# O-fut1 – GDP-fucose protein O-fucosyltransferase 1 in Drosophila melanogaster [Q9V6X7]

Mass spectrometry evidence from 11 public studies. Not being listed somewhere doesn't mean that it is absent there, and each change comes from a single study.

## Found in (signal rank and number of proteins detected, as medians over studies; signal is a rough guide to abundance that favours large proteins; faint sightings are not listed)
• S2R+ cells: rank 370 of 4200 (1 study)
• S2 cells (Drosophila melanogaster with Cricket paralysis virus): rank 360 of 1400 (1 study)
• S2 cells: rank 390 of 1400 (1 study)
• head: rank 1800 of 5300 (3 studies, 1700 to 3300)
• prepupa: rank 2900 of 6900 (1 study)
• larva: rank 2600 of 5100 (2 studies, 2500 to 2700)
• testis: rank 3200 of 5700 (1 study)

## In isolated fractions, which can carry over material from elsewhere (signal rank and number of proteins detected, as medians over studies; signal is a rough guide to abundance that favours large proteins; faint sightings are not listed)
• L2-4 cells, soluble nuclear extract: rank 470 of 3800 (1 study)
• L2-4 cells, chromatin: rank 510 of 3400 (1 study)
• S2 cells, lipid droplets: rank 570 of 4100 (1 study)
• L2-4 cells, membranes: rank 840 of 3900 (1 study)

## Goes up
• POLγ exonuclease-deficient mtDNA mutator vs tamas wild-type control — fat body of third instar Drosophila melanogaster larvae — 2-fold (n=4)
• POLγ exonuclease-deficient mtDNA mutator vs tamas wild-type control — whole third instar Drosophila melanogaster larvae — 1.6-fold (n=4)

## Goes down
• Fl(2)d knockdown vs lacZ control knockdown — Drosophila S2R+ cells — 2.3-fold (n=4)

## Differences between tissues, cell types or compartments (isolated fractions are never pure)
• jump muscle vs flight muscle — Drosophila melanogaster — 2.3-fold higher (n=2)